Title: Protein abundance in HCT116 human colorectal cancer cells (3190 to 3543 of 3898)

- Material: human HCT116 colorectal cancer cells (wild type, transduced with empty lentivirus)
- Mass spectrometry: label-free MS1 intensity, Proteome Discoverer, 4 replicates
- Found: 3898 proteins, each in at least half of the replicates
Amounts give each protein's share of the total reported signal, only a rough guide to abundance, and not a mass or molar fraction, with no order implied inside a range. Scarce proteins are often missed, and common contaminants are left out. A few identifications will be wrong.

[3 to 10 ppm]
- AASDHPPT (L-aminoadipate-semialdehyde dehydrogenase-phosphopantetheinyl transferase)
- ABCB10 (ATP-binding cassette sub-family B member 10, mitochondrial)
- ABCB7 (Iron-sulfur clusters transporter ABCB7, mitochondrial)
- ABCC4 (ATP-binding cassette sub-family C member 4)
- ABI2 (Abl interactor 2)
- ACTR5 (Actin-related protein 5)
- ADO (2-aminoethanethiol dioxygenase)
- ADPGK (ADP-dependent glucokinase)
- AFG2B (ATPase family gene 2 protein homolog B)
- AKAP1 (A-kinase anchor protein 1, mitochondrial)
- AKT1 (RAC-alpha serine/threonine-protein kinase)
- ALDH16A1 (Aldehyde dehydrogenase family 16 member A1)
- ALDH6A1 (Methylmalonate-semialdehyde/malonate-semialdehyde dehydrogenase [acylating], mitochondrial)
- ALG1 (Chitobiosyldiphosphodolichol beta-mannosyltransferase)
- ALG5 (Dolichyl-phosphate beta-glucosyltransferase)
- ANAPC1 (Anaphase-promoting complex subunit 1)
- ANKLE2 (Ankyrin repeat and LEM domain-containing protein 2)
- ANKRD28 (Serine/threonine-protein phosphatase 6 regulatory ankyrin repeat subunit A)
- ANKRD40 (Ankyrin repeat domain-containing protein 40)
- AP1M2 (AP-1 complex subunit mu-2)
- APOBEC3C (DNA dC->dU-editing enzyme APOBEC-3C)
- APOO (MICOS complex subunit MIC26)
- APP (Amyloid-beta precursor protein)
- ARHGEF10 (Rho guanine nucleotide exchange factor 10)
- ARL8B (ADP-ribosylation factor-like protein 8B)
- ASPSCR1 (Tether containing UBX domain for GLUT4)
- ATP2B2 (Plasma membrane calcium-transporting ATPase 2)
- ATP2C1 (Calcium-transporting ATPase type 2C member 1)
- AUP1 (Lipid droplet-regulating VLDL assembly factor AUP1)
- AURKA (Aurora kinase A)
- AURKB (Aurora kinase B)
- BCAM (Basal cell adhesion molecule)
- BCAT2 (Branched-chain-amino-acid aminotransferase, mitochondrial)
- BCKDK (Branched-chain alpha-ketoacid dehydrogenase kinase)
- BCL10 (B-cell lymphoma/leukemia 10)
- BICD2 (Protein bicaudal D homolog 2)
- BOLA1 (BolA-like protein 1)
- BRAF (Serine/threonine-protein kinase B-raf)
- BUB1B (Mitotic checkpoint serine/threonine-protein kinase BUB1 beta)
- C12orf57 (Protein C10)
- C1orf122 (Uncharacterized protein C1orf122)
- C1orf52 (UPF0690 protein C1orf52)
- C9orf78 (Splicing factor C9orf78)
- CAAP1 (Caspase activity and apoptosis inhibitor 1)
- CACTIN (Splicing factor Cactin)
- CARMIL2 (Capping protein, Arp2/3 and myosin-I linker protein 2)
- CASC3 (Protein CASC3)
- CASK (Peripheral plasma membrane protein CASK)
- CASP2 (Caspase-2)
- CBLL1 (E3 ubiquitin-protein ligase Hakai)
- CCDC137 (Coiled-coil domain-containing protein 137)
- CCDC22 (Coiled-coil domain-containing protein 22)
- CCND1 (G1/S-specific cyclin-D1)
- CCNH (Cyclin-H)
- CDC16 (Cell division cycle protein 16 homolog)
- CDK5 (Cyclin-dependent kinase 5)
- CENPV (Centromere protein V)
- CEP85 (Centrosomal protein of 85 kDa)
- CHMP4A (Charged multivesicular body protein 4a)
- CIB1 (Calcium and integrin-binding protein 1)
- CIBAR1 (CBY1-interacting BAR domain-containing protein 1)
- CKAP2 (Cytoskeleton-associated protein 2)
- CLIP2 (CAP-Gly domain-containing linker protein 2)
- CMSS1 (Protein CMSS1)
- CNOT11 (CCR4-NOT transcription complex subunit 11)
- CNOT2 (CCR4-NOT transcription complex subunit 2)
- COA6 (Cytochrome c oxidase assembly factor 6 homolog)
- COG3 (Conserved oligomeric Golgi complex subunit 3)
- COG4 (Conserved oligomeric Golgi complex subunit 4)
- COMMD1 (COMM domain-containing protein 1)
- COMMD9 (COMM domain-containing protein 9)
- COQ3 (Ubiquinone biosynthesis O-methyltransferase, mitochondrial)
- COQ8B (Atypical kinase COQ8B, mitochondrial)
- CORO1A (Coronin-1A)
- CPA4 (Carboxypeptidase A4)
- CPS1 (Carbamoyl-phosphate synthase [ammonia], mitochondrial)
- CTDP1 (RNA polymerase II subunit A C-terminal domain phosphatase)
- CTNNAL1 (Alpha-catulin)
- CTPS2 (CTP synthase 2)
- CUL4A (Cullin-4A)
- CYFIP2 (Cytoplasmic FMR1-interacting protein 2)
- CZIB (CXXC motif containing zinc binding protein)
- DAXX (Death domain-associated protein 6)
- DCTN3 (Dynactin subunit 3)
- DEF6 (Differentially expressed in FDCP 6 homolog)
- DGAT1 (Diacylglycerol O-acyltransferase 1)
- DGKA (Diacylglycerol kinase alpha)
- DHRS4 (Dehydrogenase/reductase SDR family member 4)
- DHX40 (Probable ATP-dependent RNA helicase DHX40)
- DKK1 (Dickkopf-related protein 1)
- DMAP1 (DNA methyltransferase 1-associated protein 1)
- DNAJA4 (DnaJ homolog subfamily A member 4)
- DNAJC17 (DnaJ homolog subfamily C member 17)
- DPP7 (Dipeptidyl peptidase 2)
- DUS2 (tRNA-dihydrouridine(20) synthase [NAD(P)+]-like)
- DUS3L (tRNA-dihydrouridine(47) synthase [NAD(P)(+)]-like)
- ECE1 (Endothelin-converting enzyme 1)
- EHBP1 (EH domain-binding protein 1)
- ENDOD1 (Endonuclease domain-containing 1 protein)
- ENPP4 (Bis(5'-adenosyl)-triphosphatase ENPP4)
- EPS15 (Epidermal growth factor receptor substrate 15)
- ERF (ETS domain-containing transcription factor ERF)
- ERGIC1 (Endoplasmic reticulum-Golgi intermediate compartment protein 1)
- ERGIC2 (Endoplasmic reticulum-Golgi intermediate compartment protein 2)
- ERMP1 (Endoplasmic reticulum metallopeptidase 1)
- ESPN (Espin)
- EXOC3 (Exocyst complex component 3)
- EXOC5 (Exocyst complex component 5)
- EYA3 (Protein phosphatase EYA3)
- FAM107B (Protein FAM107B)
- FAM118B (Protein FAM118B)
- FAM8A1 (Protein FAM8A1)
- FAR1 (Fatty acyl-CoA reductase 1)
- FER (Tyrosine-protein kinase Fer)
- FHIP2A (FHF complex subunit HOOK interacting protein 2A)
- FHOD1 (FH1/FH2 domain-containing protein 1)
- FNDC3A (Fibronectin type-III domain-containing protein 3A)
- FOSB (Protein FosB)
- FOXJ3 (Forkhead box protein J3)
- FRG1 (Protein FRG1)
- FRMD8 (FERM domain-containing protein 8)
- FSAF1 (40S small subunit processome assembly factor 1)
- FUCA1 (Tissue alpha-L-fucosidase)
- GCDH (Glutaryl-CoA dehydrogenase, mitochondrial)
- GDPD1 (Lysophospholipase D GDPD1)
- GDPGP1 (GDP-D-glucose phosphorylase 1)
- GFPT2 (Glutamine--fructose-6-phosphate aminotransferase [isomerizing] 2)
- GGA1 (ADP-ribosylation factor-binding protein GGA1)
- GGA2 (ADP-ribosylation factor-binding protein GGA2)
- GGA3 (ADP-ribosylation factor-binding protein GGA3)
- GLB1 (Beta-galactosidase)
- GMPR (GMP reductase 1)
- GNPAT (Dihydroxyacetone phosphate acyltransferase)
- GOLGA4 (Golgin subfamily A member 4)
- GSDME (Gasdermin-E)
- GSK3A (Glycogen synthase kinase-3 alpha)
- GUF1 (Translation factor GUF1, mitochondrial)
- H3-7 (Histone H3-7)
- HEATR5B (HEAT repeat-containing protein 5B)
- HEATR6 (HEAT repeat-containing protein 6)
- HIGD2A (HIG1 domain family member 2A, mitochondrial)
- HLA-H (Putative HLA class I histocompatibility antigen, alpha chain H)
- HPS6 (BLOC-2 complex member HPS6)
- HSP90AA5P (Putative heat shock protein HSP 90-alpha A5)
- HSPA12A (Heat shock 70 kDa protein 12A)
- HSPA2 (Heat shock-related 70 kDa protein 2)
- I3L4J1 (vesicle-fusing ATPase)
- I3L521 (RNA-binding protein 7)
- INCENP (Inner centromere protein)
- INTS13 (Integrator complex subunit 13)
- INTS7 (Integrator complex subunit 7)
- IRF2BP2 (Interferon regulatory factor 2-binding protein 2)
- ISCA1 (Iron-sulfur cluster assembly 1 homolog, mitochondrial)
- ITCH (E3 ubiquitin-protein ligase Itchy homolog)
- KDM2A (Lysine-specific demethylase 2A)
- KIF21A (Kinesin-like protein KIF21A)
- KTI12 (Protein KTI12 homolog)
- LGMN (Legumain)
- LMAN2L (VIP36-like protein)
- LNPK (Endoplasmic reticulum junction formation protein lunapark)
- LOC127814297 (RNA-binding protein 27)
- LRRC42 (Leucine-rich repeat-containing protein 42)
- LRRC57 (Leucine-rich repeat-containing protein 57)
- LRRC8C (Volume-regulated anion channel subunit LRRC8C)
- LYPLAL1 (Lysophospholipase-like protein 1)
- MAD1L1 (Mitotic spindle assembly checkpoint protein MAD1)
- MAGI1 (Membrane-associated guanylate kinase, WW and PDZ domain-containing protein 1)
- MAGT1 (Dolichyl-diphosphooligosaccharide--protein glycosyltransferase subunit MAGT1)
- MAP1B (Microtubule-associated protein 1B)
- MAP2K4 (Dual specificity mitogen-activated protein kinase kinase 4)
- MBP (Myelin basic protein)
- MCAM (Cell surface glycoprotein MUC18)
- MEAF6 (Chromatin modification-related protein MEAF6)
- MED23 (Mediator of RNA polymerase II transcription subunit 23)
- MED28 (Mediator of RNA polymerase II transcription subunit 28)
- MIEN1 (Migration and invasion enhancer 1)
- MLST8 (Target of rapamycin complex subunit LST8)
- MMGT1 (ER membrane protein complex subunit 5)
- MORF4L2 (Mortality factor 4-like protein 2)
- MPG (DNA-3-methyladenine glycosylase)
- MRPL3 (Large ribosomal subunit protein uL3m)
- MRPL30 (Large ribosomal subunit protein uL30m)
- MRPL52 (Large ribosomal subunit protein mL52)
- MRPS2 (Small ribosomal subunit protein uS2m)
- MRPS28 (Small ribosomal subunit protein bS1m)
- MT-ND2 (NADH-ubiquinone oxidoreductase chain 2)
- MTHFS (5-formyltetrahydrofolate cyclo-ligase)
- MTX3 (Metaxin-3)
- MZT2B (Mitotic-spindle organizing protein 2B)
- NAA16 (N-alpha-acetyltransferase 16, NatA auxiliary subunit)
- NADK2 (NAD kinase 2, mitochondrial)
- NDC1 (Nucleoporin NDC1)
- NDRG2 (Protein NDRG2)
- NECAP2 (Adaptin ear-binding coat-associated protein 2)
- NIPBL (Nipped-B-like protein)
- NISCH (Nischarin)
- NME2P1 (Putative nucleoside diphosphate kinase)
- NMT2 (Glycylpeptide N-tetradecanoyltransferase 2)
- NOL8 (Nucleolar protein 8)
- NOM1 (Nucleolar MIF4G domain-containing protein 1)
- NOP10 (H/ACA ribonucleoprotein complex subunit 3)
- NR2F2 (COUP transcription factor 2)
- NSMCE2 (E3 SUMO-protein ligase NSE2)
- NTPCR (Cancer-related nucleoside-triphosphatase)
- NUDT15 (Nucleotide triphosphate diphosphatase NUDT15)
- NUSAP1 (Nucleolar and spindle-associated protein 1)
- OAS3 (2'-5'-oligoadenylate synthase 3)
- OSBPL11 (Oxysterol-binding protein-related protein 11)
- OSGEP (tRNA N6-adenosine threonylcarbamoyltransferase)
- OVCA2 (Esterase OVCA2)
- OXA1L (Mitochondrial inner membrane protein OXA1L)
- P3H1 (Prolyl 3-hydroxylase 1)
- PAXX (Protein PAXX)
- PBRM1 (Protein polybromo-1)
- PCYT2 (Ethanolamine-phosphate cytidylyltransferase)
- PDXP (Chronophin)
- PDZD8 (PDZ domain-containing protein 8)
- PEX19 (Peroxisomal biogenesis factor 19)
- PHF5A (PHD finger-like domain-containing protein 5A)
- PI4KA (Phosphatidylinositol 4-kinase alpha)
- PICALM (Phosphatidylinositol-binding clathrin assembly protein)
- PIK3R2 (Phosphatidylinositol 3-kinase regulatory subunit beta)
- PLCG1 (1-phosphatidylinositol 4,5-bisphosphate phosphodiesterase gamma-1)
- PLCG2 (1-phosphatidylinositol 4,5-bisphosphate phosphodiesterase gamma-2)
- PLIN2 (Perilipin-2)
- PLOD2 (Procollagen-lysine,2-oxoglutarate 5-dioxygenase 2)
- PML (Protein PML)
- PNPLA2 (Patatin-like phospholipase domain-containing protein 2)
- POLA2 (DNA polymerase alpha subunit B)
- POLD1 (DNA polymerase delta catalytic subunit)
- POLD3 (DNA polymerase delta subunit 3)
- POLR1B (DNA-directed RNA polymerase I subunit RPA2)
- POLR3C (DNA-directed RNA polymerase III subunit RPC3)
- POMK (Protein O-mannose kinase)
- PPP1R11 (E3 ubiquitin-protein ligase PPP1R11)
- PPP3CB (Serine/threonine-protein phosphatase 2B catalytic subunit beta isoform)
- PRKAA1 (5'-AMP-activated protein kinase catalytic subunit alpha-1)
- PROCR (Endothelial protein C receptor)
- PSME4 (Proteasome activator complex subunit 4)
- PUM2 (Pumilio homolog 2)
- PURB (Transcriptional regulator protein Pur-beta)
- RABGEF1 (Rab5 GDP/GTP exchange factor)
- RABGGTB (Geranylgeranyl transferase type-2 subunit beta)
- RABL6 (Rab-like protein 6)
- RAD50 (DNA repair protein RAD50)
- RAI14 (Ankycorbin)
- RALB (Ras-related protein Ral-B)
- RBM6 (RNA-binding protein 6)
- RNF2 (E3 ubiquitin-protein ligase RING2)
- RNF213 (E3 ubiquitin-protein ligase RNF213)
- RNF214 (RING finger protein 214)
- RPAP1 (RNA polymerase II-associated protein 1)
- RPUSD3 (Mitochondrial mRNA pseudouridine synthase RPUSD3)
- RRAGC (Ras-related GTP-binding protein C)
- SBNO1 (Protein strawberry notch homolog 1)
- SCAF11 (Protein SCAF11)
- SCAF8 (SR-related and CTD-associated factor 8)
- SCLY (Selenocysteine lyase)
- SDC1 (Syndecan-1)
- SDE2 (Splicing regulator SDE2)
- SENP3 (Sentrin-specific protease 3)
- SGTB (Small glutamine-rich tetratricopeptide repeat-containing protein beta)
- SH3GLB2 (Endophilin-B2)
- SHOC2 (Leucine-rich repeat protein SHOC-2)
- SIRT1 (NAD-dependent protein deacetylase sirtuin-1)
- SIRT5 (NAD-dependent protein deacylase sirtuin-5, mitochondrial)
- SKA3 (Spindle and kinetochore-associated protein 3)
- SLC19A1 (Reduced folate transporter)
- SLC20A1 (Sodium-dependent phosphate transporter 1)
- SLC27A2 (Long-chain fatty acid transport protein 2)
- SLC30A1 (Proton-coupled zinc antiporter SLC30A1)
- SLC35A2 (UDP-galactose translocator)
- SMAD4 (Mothers against decapentaplegic homolog 4)
- SMARCA1 (SWI/SNF-related matrix-associated actin-dependent regulator of chromatin subfamily A member 1)
- SMG9 (Nonsense-mediated mRNA decay factor SMG9)
- SNAPIN (SNARE-associated protein Snapin)
- SNX27 (Sorting nexin-27)
- SP100 (Nuclear autoantigen Sp-100)
- SPARC (SPARC)
- SPC25 (Kinetochore protein Spc25)
- SPIN1 (Spindlin-1)
- SPINDOC (Spindlin interactor and repressor of chromatin-binding protein)
- SPINT2 (Kunitz-type protease inhibitor 2)
- SPRYD4 (SPRY domain-containing protein 4)
- SRXN1 (Sulfiredoxin-1)
- SSNA1 (Microtubule nucleation factor SSNA1)
- STAM2 (Signal transducing adapter molecule 2)
- STARD9 (StAR-related lipid transfer protein 9)
- STK10 (Serine/threonine-protein kinase 10)
- STK26 (Serine/threonine-protein kinase 26)
- STK38 (Serine/threonine-protein kinase 38)
- STRIP1 (Striatin-interacting protein 1)
- STX10 (Syntaxin-10)
- TBC1D10B (TBC1 domain family member 10B)
- TBC1D5 (TBC1 domain family member 5)
- TBC1D9B (TBC1 domain family member 9B)
- THAP12 (52 kDa repressor of the inhibitor of the protein kinase)
- THBS4 (Thrombospondin-4)
- THNSL1 (Threonine synthase-like 1)
- THOC1 (THO complex subunit 1)
- THOC5 (THO complex subunit 5)
- TIMM9 (Mitochondrial import inner membrane translocase subunit Tim9)
- TIMMDC1 (Complex I assembly factor TIMMDC1, mitochondrial)
- TMED3 (Transmembrane emp24 domain-containing protein 3)
- TMEM263 (Transmembrane protein 263)
- TMEM30A (Cell cycle control protein 50A)
- TMUB1 (Transmembrane and ubiquitin-like domain-containing protein 1)
- TMX3 (Protein disulfide-isomerase TMX3)
- TNFRSF10B (Tumor necrosis factor receptor superfamily member 10B)
- TOLLIP (Toll-interacting protein)
- TOP2B (DNA topoisomerase 2-beta)
- TPMT (Thiopurine S-methyltransferase)
- TRAFD1 (TRAF-type zinc finger domain-containing protein 1)
- TRAM1 (Translocating chain-associated membrane protein 1)
- TRIM26 (Tripartite motif-containing protein 26)
- TRIM56 (E3 ubiquitin-protein ligase TRIM56)
- TSPO (Translocator protein)
- TUBAL3 (Tubulin alpha chain-like 3)
- TUBGCP3 (Gamma-tubulin complex component 3)
- UACA (Uveal autoantigen with coiled-coil domains and ankyrin repeats)
- UBE2D1 (Ubiquitin-conjugating enzyme E2 D1)
- UBE2G1 (Ubiquitin-conjugating enzyme E2 G1)
- UBE2Q1 (Ubiquitin-conjugating enzyme E2 Q1)
- UBE2V2 (Ubiquitin-conjugating enzyme E2 variant 2)
- UBXN6 (UBX domain-containing protein 6)
- UNC119 (Protein unc-119 homolog A)
- URB2 (Unhealthy ribosome biogenesis protein 2 homolog)
- USP13 (Ubiquitin carboxyl-terminal hydrolase 13)
- USP24 (Ubiquitin carboxyl-terminal hydrolase 24)
- USP8 (Ubiquitin carboxyl-terminal hydrolase 8)
- VPS11 (Vacuolar protein sorting-associated protein 11 homolog)
- VPS16 (Vacuolar protein sorting-associated protein 16 homolog)
- VPS51 (Vacuolar protein sorting-associated protein 51 homolog)
- VPS53 (Vacuolar protein sorting-associated protein 53 homolog)
- VWA8 (von Willebrand factor A domain-containing protein 8)
- WASHC2A (WASH complex subunit 2A)
- WDR4 (tRNA (guanine-N(7)-)-methyltransferase non-catalytic subunit WDR4)
- WDR45B (WD repeat domain phosphoinositide-interacting protein 3)
- WDR89 (WD repeat-containing protein 89)
- WTAP (Pre-mRNA-splicing regulator WTAP)
- XPC (DNA repair protein complementing XP-C cells)
- XPO6 (Exportin-6)
- XRCC1 (DNA repair protein XRCC1)
- YTHDC2 (3'-5' RNA helicase YTHDC2)
- YTHDF1 (YTH domain-containing family protein 1)
- ZC3H13 (Zinc finger CCCH domain-containing protein 13)
- ZC3HC1 (Zinc finger C3HC-type protein 1)
- ZDHHC13 (Palmitoyltransferase ZDHHC13)
- ZFAND5 (AN1-type zinc finger protein 5)
- ZFYVE16 (Zinc finger FYVE domain-containing protein 16)
- ZGPAT (Zinc finger CCCH-type with G patch domain-containing protein)
- ZNF428 (Zinc finger protein 428)
- ZNF512 (Zinc finger protein 512)
- ZNHIT2 (Zinc finger HIT domain-containing protein 2)